**Homo sapiens TNFAIP2 – Tumor necrosis factor alpha-induced protein 2 (entries 1 to 269 of 538)**

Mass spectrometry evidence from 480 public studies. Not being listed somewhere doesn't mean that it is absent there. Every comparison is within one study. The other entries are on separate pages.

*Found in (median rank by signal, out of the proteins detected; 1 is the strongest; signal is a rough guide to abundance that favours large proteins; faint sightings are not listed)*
monocyte-derived mature dendritic cells (Homo sapiens with Human alphaherpesvirus 1); no. 150 of 3900 (1 study)
macrophages; no. 370 of 3600 (2 studies, 360 to 370)
PNT1A cells; no. 460 of 5300 (1 study)
kidney tubular epithelial cells; no. 970 of 9200 (1 study)
HLE-B3 cells; no. 740 of 4600 (1 study)
pleura; no. 810 of 5500 (1 study)
mature monocyte-derived dendritic cells (Homo sapiens with human herpesvirus 1); no. 710 of 3800 (1 study)
A549 cells (Homo sapiens with Human adenovirus C serotype 5); no. 880 of 5600 (1 study)
monocytes (Homo sapiens with Zika virus); no. 640 of 2800 (1 study)
monocyte-derived mature dendritic cells; no. 770 of 3900 (1 study)
high-grade glioma; no. 840 of 4600 (1 study)
PANC-1 and stellate cell co-culture; no. 560 of 2000 (1 study)
PSN1 cells; no. 1200 of 8900 (1 study)
SCaBER cells; no. 930 of 5400 (1 study)
astrocytes (Homo sapiens with Severe acute respiratory syndrome coronavirus 2); no. 990 of 5600 (1 study)
HCCLM3 cells; no. 1000 of 5800 (1 study)
NB4 cells; no. 840 of 3800 (1 study)
MUTZ-3 cells; no. 890 of 4200 (1 study)
mature monocyte-derived dendritic cells; no. 860 of 3800 (1 study)
monocyte-derived macrophages; no. 920 of 4300 (7 studies, 170 to 2600)
urothelial tumoroids; no. 870 of 3800 (1 study)
EBC-1 cells; no. 1200 of 7100 (1 study)
astrocytes (Homo sapiens with Human immunodeficiency virus 1 with Severe acute respiratory syndrome coronavirus 2); no. 1100 of 5600 (1 study)
CFPAC-1 cells; no. 720 of 2300 (1 study)
MDA-MB-468 cells; no. 1300 of 6700 (3 studies, 1000 to 3100)
A549 cells (Homo sapiens with Severe acute respiratory syndrome coronavirus 2); no. 980 of 4100 (4 studies, 700 to 2300)
low-grade serous ovarian cancer cells; no. 900 of 3400 (1 study)
intervertebral disc (Homo sapiens with Mycobacterium tuberculosis); no. 590 of 1400 (1 study)
monocyte-derived mature dendritic cells (Homo sapiens with Human alphaherpesvirus 2); no. 980 of 3900 (1 study)
Caki-1 cells; no. 750 of 2200 (1 study)
A549-hACE2 cells (Homo sapiens with Severe acute respiratory syndrome coronavirus 2); no. 1300 of 6700 (1 study)
urothelial tumor cells; no. 1000 of 3700 (1 study)
GAMG cells; no. 1400 of 7000 (2 studies, 1300 to 1500)
A549 cells (Homo sapiens with Simian adenovirus Y25 with Severe acute respiratory syndrome coronavirus 2); no. 1300 of 6400 (1 study)
RC-K8 cells; no. 1500 of 7800 (1 study)
QH cells; no. 1000 of 3500 (1 study)
SCC61 cells; no. 980 of 3300 (1 study)
low-grade serous ovarian carcinoma cell lines; no. 1300 of 5500 (1 study)
organotypic epidermis; no. 1400 of 6700 (1 study)
RT-112 cells; no. 880 of 2600 (2 studies, 500 to 1300)
synovial fibroblasts; no. 1400 of 6000 (1 study)
A549-hACE2 cells; no. 1500 of 6700 (1 study)
sputum; no. 920 of 2600 (1 study)
endothelial colony forming cells; no. 1700 of 8300 (1 study)
bronchoalveolar lavage fluid; no. 1300 of 4600 (1 study)
SU.86.86 cells; no. 1700 of 7900 (1 study)
proximal tubular epithelial cells; no. 1600 of 6400 (1 study)
RMG-1 cells; no. 990 of 2500 (1 study)
head and neck squamous cell carcinoma tumor; no. 1900 of 9200 (1 study)
colorectal tumor; no. 1800 of 8000 (2 studies, 1700 to 1900)
HFE145 cells; no. 990 of 2400 (1 study)
intestinal epithelial cell monolayers; no. 1500 of 5500 (1 study)
dermis; no. 1000 of 2500 (2 studies, 710 to 1300)
OVSAHO cells; no. 1400 of 5000 (1 study)
iPSC-derived microglia; no. 1700 of 6500 (3 studies, 1000 to 2900)
HUVEC-CS cells; no. 1600 of 5900 (1 study)
OVCAR-3 cells; no. 1900 of 8700 (2 studies, 1900 to 2000)
circulating osteoprogenitor cells; no. 1100 of 2900 (1 study)
HK-2 cells (Homo sapiens with Severe acute respiratory syndrome coronavirus 2); no. 1400 of 4300 (1 study)
SiHa cells (Homo sapiens with Human papillomavirus type 16); no. 1300 of 3900 (1 study)
mature monocyte-derived dendritic cells (Homo sapiens with human herpesvirus 2); no. 1300 of 3800 (1 study)
renal proximal tubular epithelial cells (Homo sapiens with BK polyomavirus); no. 1900 of 7500 (1 study)
A549 cells (Homo sapiens with Influenza A virus); no. 1800 of 7100 (4 studies, 1200 to 2100)
renal proximal tubular epithelial cells; no. 1900 of 7500 (1 study)
lung adenocarcinoma cells; no. 1900 of 7100 (2 studies, 740 to 3000)
A549 cells; no. 1800 of 6300 (27 studies, middle half 1400 to 2300)
iPSC-derived macrophages; no. 1600 of 5300 (3 studies, 830 to 3100)
astrocytes; no. 1700 of 5600 (1 study)
A549-ACE2 cells (Homo sapiens with Severe acute respiratory syndrome coronavirus 2); no. 1800 of 6000 (2 studies, 1600 to 1900)
ovarian tumor; no. 1900 of 7300 (3 studies, 1500 to 2800)
MIA PaCa-2 cells; no. 1900 of 6800 (3 studies, 810 to 3600)
blood neutrophils; no. 1500 of 4000 (6 studies, 940 to 1900)
SaOS-2 cells; no. 1700 of 5400 (2 studies, 850 to 2500)
NLF cells; no. 1400 of 3600 (1 study)
EGI-1 cells; no. 1800 of 5800 (1 study)
IGROV1 cells; no. 1700 of 5200 (1 study)
THP-1 macrophages (Homo sapiens with Vaccinia virus); no. 2000 of 7200 (1 study)
monocytes; no. 1300 of 2900 (4 studies, 560 to 1500)
A549 cells (Homo sapiens with Influenza B virus); no. 1700 of 5300 (1 study)
A549-ACE2 cells (Homo sapiens with Severe acute respiratory syndrome-related coronavirus); no. 1800 of 5700 (1 study)
ovarian carcinoma; no. 1600 of 4400 (1 study)
A2780 cells; no. 1700 of 4900 (1 study)
NCI-H292 cells; no. 1100 of 2000 (1 study)
tonsil; no. 1800 of 5000 (1 study)
blood outgrowth endothelial cells; no. 2300 of 8300 (1 study)
tumor; no. 2000 of 6200 (1 study)
THP-1 macrophages; no. 1900 of 5200 (6 studies, 1300 to 3700)
neutrophils; no. 1400 of 2900 (5 studies, 1200 to 1900)
OECM-1 cells; no. 2100 of 6700 (1 study)
H1975 cells; no. 1400 of 3000 (1 study)
colon; no. 1800 of 4800 (3 studies, 1600 to 2100)
PANC-1 cells; no. 1700 of 4000 (6 studies, 310 to 3600)
cervical squamous cell carcinoma cells; no. 2100 of 6300 (1 study)
A431 cells; no. 2400 of 7900 (3 studies, 2000 to 3100)
liver endothelial cells; no. 2500 of 8400 (1 study)
hepatic stellate cells; no. 2200 of 6400 (1 study)
cultured adipocytes; no. 2100 of 6000 (1 study)
786-O cells; no. 1100 of 1600 (1 study)
myospheres; no. 1400 of 2500 (1 study)
ovarian clear cell carcinoma cells; no. 2100 of 6100 (1 study)
MKN45 cells; no. 1400 of 2400 (1 study)
NBL-S cells; no. 1700 of 3900 (1 study)
PEO1 cells; no. 2200 of 6300 (1 study)
TEX cells; no. 2300 of 6800 (1 study)
NUGC cells; no. 1300 of 2200 (1 study)
pancreatic tumor; no. 2600 of 8200 (2 studies, 2000 to 3100)
brain microvascular endothelial cells; no. 1900 of 4400 (2 studies, 480 to 3300)
skin tumor; no. 2300 of 6500 (1 study)
oral squamous cell carcinoma; no. 1900 of 4600 (1 study)
LPS141 cells; no. 2300 of 6600 (1 study)
BE(2)-C cells; no. 1700 of 3500 (1 study)
HFFF-TERT fibroblasts (Homo sapiens with human cytomegalovirus); no. 2200 of 5800 (1 study)
KURAMOCHI cells; no. 2100 of 5100 (1 study)
pericytes (Homo sapiens with Severe acute respiratory syndrome coronavirus 2); no. 2400 of 6500 (1 study)
BT-20 cells; no. 2300 of 6000 (2 studies, 1800 to 2700)
vertebra bone marrow; no. 2200 of 5400 (1 study)
intermediate monocytes; no. 1900 of 4100 (1 study)
blastocyst; no. 2200 of 5800 (1 study)
pericytes (Homo sapiens with Human immunodeficiency virus 1 with Severe acute respiratory syndrome coronavirus 2); no. 2400 of 6500 (1 study)
aortic valve; no. 1800 of 3800 (1 study)
SW1990 cells; no. 2500 of 7000 (1 study)
exocrine pancreas; no. 2400 of 6700 (1 study)
bronchial epithelial cells (Homo sapiens with Severe acute respiratory syndrome coronavirus 2); no. 2200 of 5400 (1 study)
lung tumor; no. 2200 of 5700 (4 studies, 2000 to 2500)
granulosa cells; no. 2300 of 5700 (1 study)
pericytes; no. 2400 of 6500 (1 study)
MDA-MB-231-LM2 cells; no. 2200 of 5600 (1 study)
H226 cells; no. 1700 of 3100 (1 study)
MCF10A cells; no. 2600 of 7200 (5 studies, 2100 to 3100)
adrenal gland; no. 2500 of 6900 (2 studies, 1700 to 3300)
endometrium; no. 1900 of 4000 (1 study)
HCC1937 cells; no. 1900 of 4100 (1 study)
A-498 cells; no. 2200 of 5300 (2 studies, 2100 to 2400)
liver sinusoidal endothelial cells; no. 2500 of 6800 (1 study)
pelvis bone marrow; no. 2300 of 5500 (1 study)
pancreatic stroma; no. 2200 of 5300 (1 study)
A549-ACE2 cells; no. 2400 of 6000 (2 studies, 2300 to 2500)
synovial membrane; no. 2600 of 7000 (1 study)
HPAC cells; no. 1500 of 2400 (3 studies, 1100 to 2700)
nasal mucosa; no. 2000 of 4000 (1 study)
NIH:OVCAR-3 cells; no. 2200 of 4900 (1 study)
BJ-5ta cells; no. 2500 of 6400 (1 study)
T24 cells; no. 2800 of 7700 (2 studies, 1900 to 3600)
SK-MEL-2 cells; no. 2600 of 6600 (1 study)
peripheral blood mononuclear cells; no. 2500 of 6300 (3 studies, 2500 to 3100)
pancreatic cancer cell lines; no. 1900 of 3500 (1 study)
DAOY cells; no. 2500 of 5900 (2 studies, 1600 to 3300)
LX-2 cells; no. 2700 of 7300 (2 studies, 2700 to 2800)
breast cell lines; no. 1600 of 2300 (1 study)
urinary bladder; no. 2200 of 4600 (1 study)
SQ20B cells; no. 1800 of 3200 (1 study)
microglia; no. 2800 of 7200 (1 study)
skin organoid epidermis; no. 2700 of 7100 (1 study)
coronary artery smooth muscle cells; no. 2000 of 3800 (1 study)
dermal fibroblasts; no. 2500 of 5900 (5 studies, 780 to 3300)
dermal microvascular endothelial cells; no. 2700 of 6700 (2 studies, 1900 to 3500)
HaCaT cells; no. 1800 of 3000 (6 studies, 800 to 3600)
SK-OV-3 cells; no. 2100 of 3900 (2 studies, 1800 to 2300)
AsPC-1 cells; no. 2700 of 6700 (1 study)
AML blasts; no. 2500 of 5800 (2 studies, 2100 to 2900)
CHME3 cells; no. 2000 of 3800 (1 study)
thoracic aorta; no. 2800 of 6800 (1 study)
BxPC-3 cells; no. 1900 of 3400 (2 studies, 1900 to 2000)
temporal artery; no. 2200 of 4200 (1 study)
bronchial epithelial cells (Homo sapiens with Severe acute respiratory syndrome-related coronavirus); no. 2500 of 5400 (1 study)
melanoma; no. 2700 of 6100 (2 studies, 2300 to 3000)
JHOC-5 cells; no. 2800 of 6900 (2 studies, 2200 to 3500)
esophagus; no. 2600 of 5900 (2 studies, 2100 to 3200)
myotubes; no. 2400 of 4800 (1 study)
MDA-MB-231 cells; no. 2700 of 6300 (16 studies, middle half 2500 to 3300)
KYSE-270 cells; no. 3100 of 8300 (1 study)
breast; no. 2800 of 6600 (2 studies, 2600 to 3100)
T2 cells; no. 2400 of 4700 (1 study)
lung endothelial cells; no. 3200 of 8500 (1 study)
skeletal muscle myotubes; no. 2000 of 3400 (2 studies, 1800 to 2200)
embryoid bodies; no. 3300 of 8900 (1 study)
liver spheroids; no. 2700 of 5900 (1 study)
pancreatic cancer cells; no. 2900 of 7000 (2 studies, 1700 to 4100)
C-28/I2 cells; no. 2200 of 3800 (1 study)
Caki-2 cells; no. 2000 of 3300 (1 study)
exocrine pancreas parenchyma; no. 2700 of 5900 (1 study)
intestine; no. 1800 of 2600 (1 study)
colon mucosa; no. 2500 of 4900 (1 study)
Capan-2 cells; no. 2100 of 3600 (2 studies, 1400 to 2800)
OE33 cells; no. 2400 of 4600 (2 studies, 1400 to 3400)
pancreatic neuroendocrine neoplasm; no. 3000 of 7000 (1 study)
pelvis; no. 2600 of 5400 (1 study)
HPAF-II cells; no. 2200 of 3800 (2 studies, 1500 to 2900)
tear fluid; no. 2000 of 3100 (3 studies, 1300 to 2200)
skull bone marrow; no. 2400 of 4300 (1 study)
RPTEC/TERT1 cells; no. 2300 of 4000 (1 study)
craniopharyngioma; no. 2700 of 5300 (1 study)
luminal progenitor cells; no. 2800 of 5800 (1 study)
SUM159PT cells; no. 2800 of 5600 (5 studies, 1100 to 3300)
ABC-1 cells; no. 2100 of 3300 (1 study)
HFFF2 cells (Homo sapiens with Human betaherpesvirus 5); no. 3100 of 6800 (1 study)
LM2 cells; no. 3200 of 7400 (1 study)
skin fibroblasts; no. 2700 of 5100 (4 studies, 1100 to 6200)
Hs 578T cells; no. 2800 of 5500 (1 study)
kidney endothelial cells; no. 3400 of 8500 (1 study)
carotid atherosclerotic plaque; no. 2500 of 4400 (1 study)
pancreatic islets; no. 2900 of 5800 (2 studies, 1600 to 4100)
skin; no. 2600 of 4700 (5 studies, 1200 to 2900)
DKFZ-BT40 cells; no. 2800 of 5600 (1 study)
Burkitt lymphoma tumor; no. 2600 of 4900 (1 study)
mitral valve; no. 2100 of 3000 (1 study)
lung; no. 2900 of 5800 (3 studies, 2100 to 3200)
NCI-H1650 cells; no. 2200 of 3300 (1 study)
low-density neutrophils; no. 2200 of 3200 (1 study)
ML-2 cells; no. 2900 of 5800 (1 study)
EA.hy926 cells; no. 3400 of 7900 (2 studies, 2200 to 4600)
SW480 cells; no. 3600 of 8800 (2 studies, 3200 to 4000)
iPSC-derived myoblasts; no. 2900 of 5700 (1 study)
Huh7 cells; no. 3300 of 7400 (5 studies, 3200 to 4800)
brain endothelial cells; no. 3600 of 8500 (1 study)
1321N1 cells; no. 4000 of 11000 (1 study)
cancer-associated fibroblasts; no. 3200 of 6700 (2 studies, 2800 to 3600)
HFFF2 cells; no. 3200 of 6700 (1 study)
urothelial cells (Homo sapiens with BK polyomavirus); no. 3400 of 7500 (1 study)
U2OS cells; no. 3800 of 9300 (2 studies, 1400 to 6200)
Jurkat cells; no. 3400 of 7400 (2 studies, 1300 to 5500)
Huh7 cells (Homo sapiens with SARS coronavirus); no. 3200 of 6500 (1 study)
SNU-387 cells; no. 3100 of 6300 (2 studies, 3100 to 3200)
skull; no. 2600 of 4200 (2 studies, 1800 to 3300)
kidney; no. 2500 of 3900 (1 study)
T47D cells; no. 2900 of 5200 (2 studies, 2700 to 3000)
dermal lymphatic endothelial cells; no. 2700 of 4600 (1 study)
breast tumor; no. 2800 of 4900 (3 studies, 2800 to 3200)
vertebra; no. 3100 of 5700 (1 study)
sperm; no. 2900 of 5000 (3 studies, 2700 to 3700)
liver; no. 3000 of 5300 (7 studies, 1900 to 4200)
bone marrow stromal stem cells; no. 2500 of 3700 (1 study)
HMC3 cells; no. 3700 of 8200 (1 study)
SKM-1 cells; no. 3200 of 6000 (1 study)
DU145 cells; no. 3200 of 6200 (2 studies, 3000 to 3400)
THP-1 cells; no. 3100 of 5900 (11 studies, middle half 1900 to 3700)
cardiac endothelial cells; no. 3800 of 8400 (1 study)
enteroids; no. 3300 of 6300 (1 study)
urothelial cells; no. 3600 of 7500 (1 study)
Huh7 cells (Homo sapiens with MERS coronavirus); no. 3500 of 6900 (1 study)
HUVEC; no. 3900 of 8900 (2 studies, 2200 to 5700)
OV231 cells; no. 3500 of 7200 (1 study)
lentoid bodies; no. 3900 of 8700 (1 study)
colon organoids; no. 3600 of 7500 (1 study)
DKFZ-BT66 cells; no. 3200 of 5700 (1 study)
pancreas; no. 3400 of 6400 (1 study)
aortic endothelial cells; no. 3900 of 8600 (1 study)
bile duct; no. 2900 of 4600 (1 study)
heart; no. 2800 of 4400 (1 study)
stem cell-derived cardiomyocyte aggregates; no. 2700 of 4000 (1 study)
HT-29 cells; no. 3900 of 8300 (4 studies, 3200 to 4800)
SK-MEL-28 cells; no. 4500 of 11000 (1 study)
A375 cells; no. 3900 of 8100 (3 studies, 2100 to 6000)
NCI-H1975 cells; no. 3200 of 5500 (2 studies, 1200 to 5200)
ES-2 cells; no. 3000 of 4800 (1 study)
jejunal enteroids; no. 3500 of 6700 (1 study)
endothelial cells; no. 2900 of 4300 (1 study)
Panc 10.05 cells; no. 3200 of 5500 (1 study)
bronchial epithelial cells; no. 3200 of 5500 (1 study)
MV4-11 cells; no. 3700 of 7000 (4 studies, 2200 to 4500)
HL-60 cells; no. 3200 of 5500 (2 studies, 3200 to 3300)
BT-549 cells; no. 3000 of 4800 (1 study)
H441 cells; no. 3900 of 7700 (2 studies, 3500 to 4200)
SK-BR-3 cells; no. 3300 of 5600 (1 study)
cultured breast cell line; no. 3700 of 6900 (1 study)
PLB-985 cells; no. 3400 of 5900 (1 study)
peripheral blood leukemia cells; no. 3300 of 5600 (2 studies)
HMy2.C1R cells; no. 3900 of 7700 (1 study)
NCI-H1568 cells; no. 3800 of 7200 (1 study)